## rpsQ – Small ribosomal subunit protein uS17 in Staphylococcus aureus [Q2FW15]

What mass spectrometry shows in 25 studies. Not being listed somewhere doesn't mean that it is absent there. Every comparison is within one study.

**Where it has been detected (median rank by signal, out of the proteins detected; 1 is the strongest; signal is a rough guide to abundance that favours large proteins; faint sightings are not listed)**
- cultured cells [no. 190 of 1300 (21 studies, middle half 55 to 340)]

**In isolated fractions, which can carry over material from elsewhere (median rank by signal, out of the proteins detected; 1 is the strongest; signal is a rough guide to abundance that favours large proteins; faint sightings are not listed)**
- cultured cells, culture medium [no. 210 of 1400 (1 study)]
- cultured cells, cell surface [no. 140 of 560 (1 study)]
- cultured cells, cytoplasm [no. 180 of 730 (1 study)]

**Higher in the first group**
- monensin-resistant mutant 2 vs susceptible parent strain, in Staphylococcus aureus USA300 JE2 strains grown in Mueller-Hinton broth: 1.4× (n=2)
- monensin-resistant mutant 4 vs susceptible parent strain, in Staphylococcus aureus USA300 JE2 strains grown in Mueller-Hinton broth: 1.4× (n=2)
- SS1045B (0.5 uM, 18 h) vs DMSO vehicle, in culture supernatant (secretome) of methicillin-resistant Staphylococcus aureus MRSA-1369 grown in chemically defined medium: 1.8× (n=3)
- growth in milk vs growth on bovine serum, in Staphylococcus aureus JE2 (MRSA) cultures grown on agar: 2× (n=5)

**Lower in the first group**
- stationary phase vs exponential phase, in Staphylococcus aureus NCTC8325 cultures in Mueller-Hinton broth: 2× (n=4)
- A549 cell infection environment vs TSB medium, in ciprofloxacin-resistant Staphylococcus aureus (strain NCTC 8325 background): 1.6× (n=3)
- cefazolin (16 µg/mL) vs untreated, in Staphylococcus aureus USA300 JE2 cultures in BHI broth: 1.9× (n=3)
- growth on bovine serum vs growth on BHI, in Staphylococcus aureus JE2 (MRSA) cultures grown on agar: 2.5× (n=5)